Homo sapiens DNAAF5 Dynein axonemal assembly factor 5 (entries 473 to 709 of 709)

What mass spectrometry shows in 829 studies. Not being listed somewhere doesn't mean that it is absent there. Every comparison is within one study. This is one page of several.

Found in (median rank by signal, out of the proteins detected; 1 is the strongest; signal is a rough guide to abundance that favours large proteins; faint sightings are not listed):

- IMR-90 cells | #4000 of 7500 (1 study)
- exocrine pancreas parenchyma | #3500 of 5900 (1 study)
- skin | #3400 of 5400 (1 study)
- midbrain organoids | #3700 of 6300 (1 study)
- AMO-1 cells | #3400 of 5300 (1 study)
- LS1034 cells | #4200 of 7900 (1 study)
- myocardium | #3700 of 6000 (1 study)
- colon mucosa | #3300 of 4900 (1 study)
- skeletal muscle | #3400 of 5100 (1 study)
- heart left ventricle | #4000 of 6800 (2 studies, 3600 to 4300)
- renal proximal tubular epithelial cells (Homo sapiens with BK polyomavirus) | #4300 of 7500 (1 study)
- left ventricle | #4000 of 6700 (2 studies, 3900 to 4200)
- renal proximal tubular epithelial cells | #4300 of 7500 (1 study)
- breast | #3800 of 5900 (1 study)
- peripheral blood leukemia cells | #3700 of 5700 (2 studies, 3600 to 3900)
- vertebra | #3800 of 5700 (1 study)
- pancreatic islets | #3800 of 5800 (2 studies, 3200 to 4400)
- SK-MEL-2 cells | #4100 of 6600 (1 study)
- valve interstitial cells | #4400 of 7600 (1 study)
- cervical squamous cell carcinoma cells | #4000 of 6300 (1 study)
- HFFF-TERT fibroblasts (Homo sapiens with Human betaherpesvirus 5) | #4400 of 7800 (1 study)
- MFM223 and MDA-MB-231 cells | #4200 of 6900 (1 study)
- pancreatic tumor | #4600 of 8200 (2 studies, 4500 to 4700)
- fibroblasts (Homo sapiens with Human betaherpesvirus 5) | #4200 of 6900 (1 study)
- DKFZ-BT66 cells | #3900 of 5700 (1 study)
- fibroblasts (Homo sapiens with human cytomegalovirus) | #4200 of 6600 (1 study)
- N/TERT-1 keratinocytes | #4300 of 6900 (1 study)
- liver metastasis | #4400 of 7000 (1 study)
- RCC4 cells | #4200 of 6300 (1 study)
- granulosa cells | #4000 of 5700 (1 study)
- jejunal mucosa | #4200 of 6400 (1 study)
- double-positive cells | #4000 of 5800 (1 study)
- medulloblastoma | #4500 of 7200 (1 study)
- HFFF-TERT fibroblasts (Homo sapiens with human cytomegalovirus) | #4700 of 7300 (1 study)
- kidney tubulointerstitium | #4700 of 6800 (1 study)
- microglia | #5000 of 7200 (1 study)
- iPSC-derived dopaminergic neurons | #5900 of 8800 (1 study)
- head and neck squamous cell carcinoma tumor | #6100 of 9200 (1 study)

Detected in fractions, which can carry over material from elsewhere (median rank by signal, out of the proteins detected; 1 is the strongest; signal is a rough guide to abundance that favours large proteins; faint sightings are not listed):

- SHEP21N cells, membranes | #240 of 3200 (1 study)
- HEK293T cells, gel filtration complex fractions | #260 of 1500 (1 study)
- HEK293 cells, cytosol | #540 of 3500 (1 study)
- H1299 cells, nuclear inclusions | #590 of 3300 (1 study)
- HEK293 cells, soluble fraction | #810 of 4300 (1 study)
- ARH-77 cells, cell surface | #640 of 2500 (1 study)
- HEK293T cells, microsomes | #1100 of 6400 (1 study)
- HEK293 cells, polysome fractions 9-10 | #860 of 2900 (1 study)
- HEK293F cells, cytoplasm | #1300 of 5700 (1 study)
- fibroblasts, cytosol (Homo sapiens with Murine respirovirus) | #1400 of 5900 (1 study)
- metastatic melanoma tissue, extracellular vesicles | #1400 of 6000 (1 study)
- fibroblasts, cytosol | #1400 of 6100 (1 study)
- BLaER1 cells, chromatin | #1300 of 4800 (1 study)
- NB-EBC1 cells, plasma membrane | #1400 of 5000 (1 study)
- LAPC-4 cells, extracellular vesicles | #1500 of 5600 (1 study)
- IMR-90 cells, insoluble fraction | #1800 of 7300 (1 study)
- foreskin fibroblasts, cytoplasm | #1700 of 5900 (1 study)

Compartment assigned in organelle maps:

- cytosol | NCI-H727 cells, HEK293 cells, SGBS adipocytes, SGBS preadipocytes, A549 cells

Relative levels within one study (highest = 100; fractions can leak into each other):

- MCF7 cells 100, SK-BR-3 cells 72, HCC1937 cells 69, LCC2 cells 68, down to HCC1569 cells 51
- CAL-51 cells 100, MCF7 cells 91, T47D cells 85, BT-20 cells 60, down to HCC1143 cells 40
- liver sinusoidal endothelial cells 100, hepatic stellate cells 57, Kupffer cells 3
- HT-29 cells 100, induced pluripotent stem cells 85, RKO cells 50
- EBV B lymphoblastoid cells cell surface 100, BV-173 cells cell surface 58, REH cells cell surface 54, RS4;11 cells cell surface 38, down to SEM cells cell surface 15
- ME-1 cells 100, PLB-985 cells 95, OCI-AML2 cells 94, Kasumi-1 cells 93, down to RS4;11 cells 31
- G-361 cells 100, SH-4 cells 92, A375 cells 69, SK-MEL-3 cells 55, down to SK-MEL-1 cells 38
- A3 cells 100, ALL-PO cells 88, TANOUE cells 88, 697 cells 85, down to COG-LL-394h cells 36
- COR-L24 cells 100, KYSE-270 cells 96, SU.86.86 cells 54, TT cells 44
- fractions of trophectoderm stem cells: nanovesicles 100, whole 59, extracellular vesicles 36
- CAL-33 cells 100, SK-N-AS cells 94, HEK293T cells 58, Jurkat cells 39
- pelvis 100, vertebra 64, skull 39
- HCT116 cells 100, HEK293T cells 91, U2OS cells 53, RPE1 cells 47
- Hep3B cells 100, PH5CH hepatocytes 74, HLF cells 63, HuH-6 cells 57, down to Huh7 cells 13
- A431 cells 100, NCI-H1975 cells 95, MCF7 cells 89, BLM cells 86, down to SK-MEL-2 cells 29
- Panc 10.05 cells 100, PANC-1 cells 62, MIA PaCa-2 cells 38, SW1990 cells 35, down to AsPC-1 cells 10
- Hep3B cells 100, PH5CH-LTm cells 90, PH5CM-LTb1 cells 84, PH5CH cells 74, down to Huh7 cells 13
- A2780 cells 100, ES-2 cells 68, IGROV1 cells 67, JHOC-5 cells 60, down to CaOV3 cells 20
- fractions of neural stem cells: cytosol 100, whole 81, nucleus 23

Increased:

- primary B cells isolated from human peripheral blood and cultured | EBV infection (2 days) vs uninfected | 1.9× (n=3)
- primary B cells isolated from human peripheral blood and cultured | EBV infection (4 days) vs uninfected | 2.9× (n=3)
- primary B cells isolated from human peripheral blood and cultured | EBV infection (7 days) vs uninfected | 2.9× (n=3)
- primary B cells isolated from human peripheral blood and cultured | EBV infection (14 days) vs uninfected | 2.6× (n=3)
- primary B cells isolated from human peripheral blood and cultured | EBV infection (28 days) vs uninfected | 2.2× (n=3)
- human BT-549 breast cancer cells vs human MCF-10A breast epithelial cells | BT-549 triple-negative breast cancer cells vs non-tumorigenic MCF-10A cells | 2.4× (n=9)
- human Calu-3 cells | SARS-CoV-2 infection (24 h) vs mock | 1.4× (n=3)
- brain microvessels isolated from post-mortem human cortex | development group (neonates and infants) vs children and adults | 1.9× (n=10)
- colon tissue from colorectal cancer patients | colorectal cancer tumor vs adjacent normal tissue | 3.4× (n=45)
- colorectal carcinoma tissue vs colorectal adenoma tissue | colorectal cancer vs adenoma | 1.6× (n=30)
- human neocortex-derived neuroepithelial stem cell cultures | 30 days of differentiation vs undifferentiated stem cells | 3.5× (n=3)
- human neocortex-derived neuroepithelial stem cell cultures | 60 days of differentiation vs undifferentiated stem cells | 3.4× (n=3)
- human neocortex-derived neuroepithelial stem cell cultures | 90 days of differentiation vs undifferentiated stem cells | 3.2× (n=3)
- human neocortex-derived neuroepithelial stem cell cultures | 120 days of differentiation vs undifferentiated stem cells | 2.1× (n=2)
- crude chromatin fraction of human HEK293 cells | heat shock vs control | 4× (n=3)
- crude chromatin fraction of human HEK293 cells | heat shock followed by recovery vs control | 3.3× (n=3)
- human induced pluripotent stem cells 201B7 vs human dermal fibroblasts HDF1388 in culture | iPSC 201B7 vs parental dermal fibroblasts | 2.1× (n=3)
- human K562 chronic myeloid leukemia cells and their imatinib-resistant derivative ImR | imatinib-resistant ImR vs parental K562, both drug-free | 1.6× (n=4)
- membrane proteins from human lung adenocarcinoma cell lines | CL1-5 cell line vs CL1-0 cell line | 1.6× (n=3)
- human MDA-MB-231 breast cancer cells vs human MCF-10A breast epithelial cells | MDA-MB-231 triple-negative breast cancer cells vs non-tumorigenic MCF-10A cells | 1.6× (n=9)
- human MHH-ES-1 Ewing sarcoma cells with doxycycline-inducible EWSR1-FLI1 shRNA | doxycycline-induced EWSR1-FLI1 knockdown vs untreated | 4.2× (n=3)
- primary human myotubes differentiated in culture from skeletal muscle myoblasts in serum-free medium | IGF1 supplementation vs none, day 7 of differentiation | 2.8× (n=4)
- human PC3 prostate cancer cells vs human RWPE-1 benign prostate epithelial cells | PC3 prostate cancer cells vs benign RWPE-1 cells, both in MEM | 2.1× (n=3)
- human RD embryonal rhabdomyosarcoma cells | STAU1 knockdown vs control | 5.3× (n=3)
- human RD-ES Ewing sarcoma cells with doxycycline-inducible EWSR1-FLI1 shRNA | doxycycline-induced EWSR1-FLI1 knockdown vs untreated | 1.8× (n=3)
- human induced pluripotent stem cell-derived retinal pigment epithelium monolayers | 48 h after enzymatic dissociation vs undissociated monolayer | 1.6× (n=3)
- human SH-SY5Y neuroblastoma cells | heterozygous USP7 knockout vs wild type, undifferentiated | 1.6× (n=3)
- human SH-SY5Y neuroblastoma cells | heterozygous USP7 knockout vs wild type, differentiated | 2.5× (n=3)
- single-cell-derived spheroids of human SW620 colorectal cancer cells vs single-cell-derived spheroids of human SW480 colorectal cancer cells | SW620 (lymph node metastasis-derived) vs SW480 (primary tumour-derived) | 1.5× (n=11)
- in vitro stimulated primary human T cells | chronic vs acute stimulation at day 6 | 1.7× (n=3)
- in vitro stimulated primary human T cells | chronic vs acute stimulation at day 8 | 1.8× (n=3)
- human WERI-RB1 retinoblastoma cells | etoposide-resistant WERI-ETOR vs parental WERI-RB1 | 1.6× (n=5)

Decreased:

- BRAF-inhibitor-resistant human A375R melanoma cells selected with PLX4032 vs human A375 melanoma cells | BRAF-inhibitor-resistant A375R vs parental A375, both DMSO-treated | 1.5× (n=4)
- engineered cardiac microtissues from human embryonic stem cell-derived cardiomyocytes and fibroblasts | hESC-macrophage engraftment vs no macrophages, day 3 | 1.7× (n=7)
- 10-week cortical organoids differentiated from human induced pluripotent stem cells vs human induced pluripotent stem cells (UCLiOO017-A-1 line) | cortical organoids (IDMA medium) vs undifferentiated iPSCs | 14× (n=3)
- human CRL-1620 brain cancer cells | Plasmax vs EMEM culture medium | quantified only in EMEM (n=3)
- cultured human cells | covalent PIN1 inhibitor CL41 vs DMSO | 1.5× (n=2)
- cultured human cells | covalent PIN1 inhibitor CL71 vs DMSO | 1.4× (n=2)
- human neural stem cells differentiated in culture for 14 days vs human neural stem cells in culture | 14 days of differentiation (PBS) vs undifferentiated | 1.7× (n=3)
- FACS-sorted erythroid cells from in vitro differentiation of human CD34+ hematopoietic stem and progenitor cells | orthochromatic stage vs polychromatophilic stage | 1.7× (n=4)
- laser-microdissected epithelial cells from human fallopian tube lesions and high-grade serous carcinoma | p53 signature vs FOXJ1-negative epithelium | 1.5× (n=5)
- laser-microdissected epithelial cells from human fallopian tube lesions and high-grade serous carcinoma | invasive carcinoma vs FOXJ1-negative epithelium | 1.9× (n=6)
- patient-derived GNS166 glioma stem cells cultured as adherent neural stem cell cultures | 5 µM FRB44 vs untreated | 1.6× (n=4)
- patient-derived GNS166 glioma stem cells cultured as adherent neural stem cell cultures | 5 µM FRB56 vs untreated | 1.7× (n=4)
- human GSC456 glioblastoma stem cells | YRDC knockdown vs control knockdown, both in high threonine medium | 1.7× (n=4)
- human HCT116 colon cancer cells | 20 µM berberine vs DMSO control | 2.7× (n=3, technical repeats)
- human HCT116 colon cancer cells | 40 µM berberine vs DMSO control | 2.5× (n=3, technical repeats)
- human HCT116 colorectal cancer cells | CSC-enriched spheroids in serum-free 3D culture vs adherent parental cells in serum-containing medium | 2.2× (n=3)
- human HEK293 cells | MRPS27 knockout vs wild type | 1.9× (n=4)
- human HEK293 cells | MRPS31 knockout vs wild type | 2.2× (n=4)
- human HEK293T cells | chronic heat stress 39 °C for 4 days vs 37 °C, Hsp90α knockout | 1.6× (n=3)
- human HEK293T cells | chronic heat stress 39 °C for 4 days vs 37 °C, Hsp90β knockout | 1.6× (n=3)
- hepatic progenitor cells (day 9 of differentiation) derived from human embryonic stem cells | HNF4A DNA-binding domain deletion vs wild type, at day 9 | 2.2× (n=4)
- human HL-60 clone 15 cells | sodium butyrate (0.5 mM, 5 days) vs undifferentiated | 1.7× (n=4)
- human HL-60 clone 15 cells | sodium butyrate plus IL-5 (5 days) vs undifferentiated | 1.8× (n=4)
- human HMC3 microglial cells | narciclasine (24 h) vs DMSO | 1.6× (n=3)
- human HMC3 microglial cells | Torin2 (24 h) vs DMSO | 1.5× (n=3)
- human HT29 colorectal cancer cells | PHD2 and GSTP1 double knockout vs control | 1.7× (n=3)
- human imBMEP-A immortalized bone marrow erythroid progenitor cells | day 7 vs day 0 of differentiation | 11× (n=8)
- induced hepatocytes differentiated from human iPSCs in culture vs human induced pluripotent stem cells | induced hepatocytes vs iPSCs, both control | 6.5× (n=5)
- human hiPSC-derived Ngn2-induced neurons vs human hiPSCs | Ngn2-induced neurons (18 days) vs hiPSCs | 3.6× (n=2)
- H9 human embryonic stem cells differentiating into induced neurons by NGN2 induction | day 1 vs day 0 of neuronal differentiation | 1.5× (n=2)
- H9 human embryonic stem cells differentiating into induced neurons by NGN2 induction | day 2 vs day 0 of neuronal differentiation | 1.6× (n=2)
- H9 human embryonic stem cells differentiating into induced neurons by NGN2 induction | day 4 vs day 0 of neuronal differentiation | 1.5× (n=2)
- H9 human embryonic stem cells differentiating into induced neurons by NGN2 induction | day 6 vs day 0 of neuronal differentiation | 1.7× (n=2); this study has 3 more such comparisons
- human iPSC-derived NGN2-induced glial-free excitatory neurons (igNeurons) differentiated from iPSCs | 9 days of differentiation vs undifferentiated iPSCs | 7× (n=3)
- human iPSC-derived NGN2-induced glial-free excitatory neurons (igNeurons) differentiated from iPSCs | day 40 neurons vs undifferentiated iPSCs | 8.6× (n=3)
- human iPSC-derived cells carrying doxycycline-inducible NGN2, cultured feeder-free | day 7 of neuronal induction vs undifferentiated iPSCs | 6.7× (n=3)
- human iPSC-derived cells carrying doxycycline-inducible NGN2, cultured feeder-free | day 14 of neuronal induction vs undifferentiated iPSCs | 3.8× (n=3)
- human iPSC-derived cardiomyocytes | day 60 vs day 5 of maturation, wild type | 2.7× (n=3)
- human iPSC-derived cardiomyocytes | day 60 vs day 5 of maturation, cTnC D65A mutant | 1.9× (n=3)
- human induced pluripotent stem cells differentiated into keratinocytes in culture | day 17 of differentiation vs day 0 | 1.8× (n=5)
- human KOLF2.1J iPSCs differentiated into neurons in culture | day 3 of neuronal differentiation vs undifferentiated iPSCs | 1.8× (n=5)
- human KOLF2.1J iPSCs differentiated into neurons in culture | day 7 of neuronal differentiation vs undifferentiated iPSCs | 5.6× (n=5)
- human KOLF2.1J iPSCs differentiated into neurons in culture | day 10 of neuronal differentiation vs undifferentiated iPSCs | 5.7× (n=5)
- human KOLF2.1J iPSCs differentiated into neurons in culture | day 14 of neuronal differentiation vs undifferentiated iPSCs | 5.9× (n=5); this study has 2 more such comparisons
- human NGN3-inducible iPSC-derived neurons (NGN3m line) differentiated in culture | day 1 vs day 0 of doxycycline-induced NGN3 differentiation | 2× (n=3)
- human NGN3-inducible iPSC-derived neurons (NGN3m line) differentiated in culture | day 3 vs day 0 of doxycycline-induced NGN3 differentiation | 1.9× (n=3)
- human NGN3-inducible iPSC-derived neurons (NGN3m line) differentiated in culture | day 5 vs day 0 of doxycycline-induced NGN3 differentiation | 1.7× (n=3)
- human Ff-I01 iPSCs differentiated into hepatocyte-like cells in 2D culture | day 4 of differentiation vs day 0 iPSCs | 1.3× (n=2)
- human Ff-I01 iPSCs differentiated into hepatocyte-like cells in 2D culture | day 7 of differentiation vs day 0 iPSCs | 2.4× (n=3)
- human Ff-I01 iPSCs differentiated into hepatocyte-like cells in 2D culture | day 9 of differentiation vs day 0 iPSCs | 2.8× (n=3)
- human Ff-I01 iPSCs differentiated into hepatocyte-like cells in 2D culture | day 11 of differentiation vs day 0 iPSCs | 3.2× (n=3); this study has 3 more such comparisons
- human jejunal enteroids derived from adult stem cells | basal-out suspension culture vs Matrigel culture, both in differentiation medium for 6 days | 2.1× (n=4)
- human jejunal enteroids derived from adult stem cells | apical-out suspension culture vs Matrigel culture, both in differentiation medium for 6 days | 2.7× (n=4)
- human K562 cells with SNORD127 gene inactivated | PMA vs untreated, in SNORD127-inactivated cells | 1.5× (n=3)
- human K562 cells with SNORD91A gene inactivated | PMA vs untreated, in SNORD91A-inactivated cells | 1.6× (n=4)
- NP-40-soluble proteins of human K562 cells | heat shock (2 h recovery) vs mock shock | 1.3× (n=3)
- human LNCaP cells grown in charcoal-stripped serum medium | 10 nM R1881 vs ethanol vehicle | 1.8× (n=3)
- human LUHMES cells differentiated towards neurons in culture | day 15 of differentiation vs day 0, wild type | 9.1× (n=3)
- human MCF10A cells | TGF-β1 (10 days) vs untreated | 1.3× (n=2)
- human MCF-7 breast cancer cells FACS-sorted from 3D spheroids | co-culture with neural progenitor cells vs spheroids alone | 1.4× (n=4)
- human MCF7 breast cancer cells | long-term estrogen-deprived (LTED) vs parental, both serum-starved and unstimulated | 1.6× (n=3)
- human MCF7 breast cancer cells | tamoxifen-resistant (TAMR) vs parental, both serum-starved and unstimulated | 1.9× (n=3)
- human MCF7 breast cancer cells | long-term estrogen-deprived (LTED) cells in their own estrogen-free medium vs parental cells in normal medium | 1.6× (n=3)
- human MCF7 breast cancer cells | tamoxifen-resistant (TAMR) cells with 4-hydroxytamoxifen vs parental cells in normal medium | 1.7× (n=3)
- human MCF7 breast cancer cells | long-term estrogen deprivation vs parental regular medium | 1.6× (n=3)
- human MDA-MB-231 breast cancer cells | palbociclib (7 days) vs DMSO, in serum-containing medium | 1.4× (n=2)
- serum-free culture medium of human MDA-MB-231 breast cancer cells | palbociclib (7 days) vs DMSO | 1.6× (n=3)
- human MDA-MB-231 breast cancer cells | Melbourne Medium vs conventional DMEM, both in 2D culture | 2.1× (n=4)
- human MOLM-13 acute myeloid leukemia cells | 0.5 µM azacytidine vs untreated | 1.7× (n=4)
- human NB1 neuroblastoma cells | ALKAL2 with lorlatinib vs ALKAL2 alone, 24 h | 1.4× (n=2)
- human PaTu-8902 pancreatic cancer cells | 500 nM brequinar (7 days) vs DMSO | 2.2× (n=3)
- human PaTu-8902 pancreatic cancer cells | 5 uM brequinar (7 days) vs DMSO | 2.8× (n=3)
- primary human hepatocytes in culture | interleukin-6 plus diclofenac vs interleukin-6 alone (6 h) | 1.7× (n=3)
- human ReNcell neural stem cells differentiated into neurons | day 8 vs day 0 of neuronal induction, 2D culture | 1.4× (n=2)
- human ReNcell neural stem cells differentiated into neurons | day 18 vs day 0 of neuronal induction, 2D culture | 1.4× (n=2)
- human SH-SY5Y neuroblastoma cells | retinoic acid (7 days) vs vehicle | quantified only in vehicle 7 d (n=3)
- human SH-SY5Y neuroblastoma cells | differentiated vs undifferentiated, wild type | 3.4× (n=3)
- human SH-SY5Y neuroblastoma cells | FT671 vs DMSO, undifferentiated | 2.7× (n=3)
- human SH-SY5Y neuroblastoma cells | retinoic acid in 10% FBS for 6 days vs undifferentiated | 2.4× (n=3)
- human SH-SY5Y neuroblastoma cells | retinoic acid then retinoic acid plus TPA in 10% FBS for 6 days vs undifferentiated | 3.1× (n=3)
- human SH-SY5Y neuroblastoma cells | retinoic acid in 3% FBS for 6 days vs undifferentiated | 2.7× (n=3)
- human SH-SY5Y neuroblastoma cells | retinoic acid then retinoic acid plus TPA in 3% FBS for 6 days vs undifferentiated | 2.1× (n=3)
- human SKOV3-IP1 ovarian cancer cells | 500 nM decitabine vs untreated | 2.5× (n=3)
- patient-derived SU-DIPGXIII diffuse midline glioma cells | FB23-2 (8 µM, 24 h) vs DMSO | 3× (n=3)
- human SUM159 breast cancer cells | MZ1-resistant vs parental | 1.6× (n=4)
- human SW620 colorectal cancer cells | oxaliplatin vs untreated, both with scramble siRNA | 24× (n=3)
- human SW620 colorectal cancer cells | oxaliplatin vs untreated, both with OGT knockdown | 12× (n=3)
- PMA-differentiated human THP-1 macrophages vs human THP-1 cells | PMA-differentiated M0 macrophages vs undifferentiated THP-1 monocytes | 1.9× (n=3)
- human naive pluripotent stem cells differentiated in 2D culture toward trophectoderm | 2% DMSO vs N2B27 medium without DMSO | 1.6×
- human U1 promonocytic cells latently infected with HIV-1 | prostratin vs untreated | 1.3× (n=3)
- human U1 promonocytic cells latently infected with HIV-1 | DON plus prostratin vs untreated | 1.3× (n=3)
- human U251 glioblastoma cells under continuous temozolomide treatment | temozolomide for 6 days vs untreated | 1.5× (n=5)
- chromatin fraction of human U2OS cells | H2O2 (60 min) vs untreated | quantified only in untreated (n=4)
- human U937 promonocytic cells | DON vs untreated | 1.4× (n=3)
- human U937 promonocytic cells | DON plus prostratin vs untreated | 1.4× (n=3)

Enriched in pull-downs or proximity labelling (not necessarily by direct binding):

- immunoprecipitates from DSP-crosslinked human HCT116 cells | anti-Protrudin immunoprecipitation vs no-antibody control | 2.7× (n=3)
- anti-FLAG pull-downs from human Flp-In T-REx HEK293 cells inducibly expressing V5-FLAG-tagged GCase or empty vector | L444P GCase pull-down vs empty vector control | 3.8× (n=2)
- streptavidin pull-downs of miniTurbo proximity labelling in human Flp-In T-REx 293 cells | RIPK2-miniTurbo pull-down vs GFP-miniTurbo, both DMSO | 2.3× (n=3)
- pull-downs from the cytoplasmic fraction of DSP-crosslinked human HEK293-F cells | anti-CCT3 IP vs mock IgG IP, cytoplasmic fraction | quantified only in cytoplasm CCT3 (n=4)
- GFP-Trap pull-downs from human HEK293T cells transiently expressing split-Venus constructs | ARL6IP1-FAM134B heterodimer (V1-ARL6IP1/V2-FAM134B) pull-down vs Venus control | 2.2× (n=3)
- anti-GFP pull-downs from human HEK293T cells transiently expressing split-Venus fragments | FAM134C homodimer pull-down vs Venus fragments alone | quantified only in FAM134C homodimer (n=3)
- streptavidin pull-downs from human HEK293T (Flp-In T-REx 293) cells with tetracycline-induced expression of the biotin ligase BirA*, grown with biotin | PSMA4-BirA* pull-down vs BirA* alone | 2.5× (n=4)
- streptavidin pull-downs from human HEK293T (Flp-In T-REx 293) cells with tetracycline-induced expression of the biotin ligase BirA*, grown with biotin | PSMC2-BirA* pull-down vs BirA* alone | 4.8× (n=4)
- anti-HA pull-downs from human HT29 colorectal cancer cells with doxycycline-induced transgene | POU5F1B-HA pull-down vs GFP control | 2.5× (n=3)
- ChIP pull-downs of crosslinked chromatin from human Jurkat cells | MYB ChIP vs IgG ChIP, both DMSO-treated | 2.6× (n=4)
- ChIP pull-downs of crosslinked chromatin from human Jurkat cells | MYB ChIP vs IgG ChIP, both dTAG-treated | 2.5× (n=4)
- anti-FLAG pull-downs from human MDA-MB-231 cells | Flag-UBL3 pull-down vs Flag empty vector | 84× (n=3)
- anti-FLAG pull-downs from human MDA-MB-231 cells | Flag-UBL3 pull-down vs Flag-UBL3 C113/114A mutant pull-down | quantified only in Flag-UBL3 (n=3)
- anti-Flag pull-downs from human SW620 colorectal cancer cells | SLAP-Flag pull-down vs control pull-down | 3.8× (n=3)

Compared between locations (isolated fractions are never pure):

- Homo sapiens | cancer-associated fibroblasts vs cancer cell lines | 3× lower (n=3)
- Homo sapiens CD4+ T cells | nucleus vs cytosol, resting cells | 3.9× lower (n=3)
- Homo sapiens CD4+ T cells | membrane/organelle fraction vs cytosol, resting cells | 2.4× lower (n=3)
- Homo sapiens cultured cells | nucleus vs cytoplasm in mock-infected cells | 28× lower (n=4)
- laser-microdissected epithelial cells from human fallopian tube lesions and high-grade serous carcinoma | FOXJ1-positive vs FOXJ1-negative epithelium | 2.1× higher (n=25)
- Homo sapiens | fibroblasts vs iPSCs | 1.5× lower (n=3)
- Homo sapiens | immortalized HCMEC/D3 cells vs primary HBMVEC | 1.7× lower (n=3)
- Homo sapiens | HCT116 vs HCT15 cells, both with BSA vehicle | 2.5× higher (n=6)
- Homo sapiens HEK293F cells | nuclear fraction vs cytoplasmic fraction | 1.8× lower (n=4)
- human HEK293T cells expressing cleavable epitope-tagged REEP5 | microsomes vs cell lysate | 1.5× lower (n=3)
- human HEK293T cells expressing cleavable epitope-tagged SEC61b | microsomes vs cell lysate | 1.4× lower (n=3)
- Homo sapiens | HepG2 cells vs PH5CH hepatocytes | 1.6× lower (n=3)
- Homo sapiens | KURAMOCHI vs NIHOVCAR3 cells | 1.6× lower (n=6)
- human neural stem cells | nucleus vs whole cell input | 3.4× lower (n=4)
- human neural stem cells | nucleus vs cytosol | 4.3× lower (n=4)
- Homo sapiens | hSYN1::dTomato+ neurons vs SOX2::EGFP+ progenitors at day 40 | 2.7× lower (n=3)
- Homo sapiens | RKO cells vs iPSCs | 1.7× lower (n=3)
- Homo sapiens | skull vs pelvis | 2.3× lower (n=15)
- Homo sapiens trophectoderm stem cells | extracellular vesicles vs whole cell lysate | 1.5× lower (n=6)

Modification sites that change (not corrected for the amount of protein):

- K43 ubiquitination (GlyGly-Lys) (Q86Y56): human A549-ACE2 cells | SARS-CoV-2 infection (24 h) vs mock | 3.1× higher (n=4)
- K834 acetylation (Q86Y56): human HAP1 cells | HDAC3 knockout with catalytically inactive HDAC3 vs wild type | 1.5× lower (n=3)